## PTK1, Serine/threonine-protein kinase PTK1/STK1 in Saccharomyces cerevisiae

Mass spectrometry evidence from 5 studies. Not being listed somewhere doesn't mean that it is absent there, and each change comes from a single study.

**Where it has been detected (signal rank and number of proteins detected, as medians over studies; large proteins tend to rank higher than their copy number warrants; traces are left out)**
cultured cells  no. 2300 of 4100 (3 studies, 2200 to 2400)

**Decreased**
Zeocin vs untreated, in wild-type cells [chromatin fraction of alpha-factor G1-arrested Saccharomyces cerevisiae cells]: 1.3x (n=3)

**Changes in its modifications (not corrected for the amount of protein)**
S75 phosphorylation (P36002): nitrogen starvation vs exponential growth, wild type [Saccharomyces cerevisiae wild-type cells grown in synthetic dextrose complete medium]: 1.6x lower (n=6)